Akkermansia muciniphila aroB (3-dehydroquinate synthase)

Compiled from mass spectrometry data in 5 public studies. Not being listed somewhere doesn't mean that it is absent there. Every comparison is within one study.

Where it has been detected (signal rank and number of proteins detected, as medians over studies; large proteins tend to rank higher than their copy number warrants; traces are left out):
cultured cells | #490 of 1100 (4 studies, 290 to 840)

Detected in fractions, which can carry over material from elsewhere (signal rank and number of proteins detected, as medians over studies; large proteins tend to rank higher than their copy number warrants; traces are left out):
cultured cells, EV-free supernatant | #290 of 1000 (1 study)

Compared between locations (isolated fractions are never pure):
extracellular vesicles vs EV-free supernatant — secreted fractions of Akkermansia muciniphila culture medium — 8.2-fold lower (n=3)